PP_4435 (RidA family protein) in Pseudomonas putida

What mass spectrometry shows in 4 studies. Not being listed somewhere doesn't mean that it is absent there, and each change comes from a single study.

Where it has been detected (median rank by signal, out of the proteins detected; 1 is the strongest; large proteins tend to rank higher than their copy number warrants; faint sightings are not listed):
• cultured cells — no. 1200 of 2600 (3 studies, 220 to 1900)

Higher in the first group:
• 24 h vs 8 h in tubes — Pseudomonas putida KT2440 engineered strain 2595 — 1.9-fold (n=3)

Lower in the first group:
• 0.5 uM PQQ vs DMSO, start-phase culture — Pseudomonas putida KT2440 cells — 1.6-fold (n=4)
• 50 uM PQQ vs DMSO, start-phase culture — Pseudomonas putida KT2440 cells — 3.5-fold (n=4)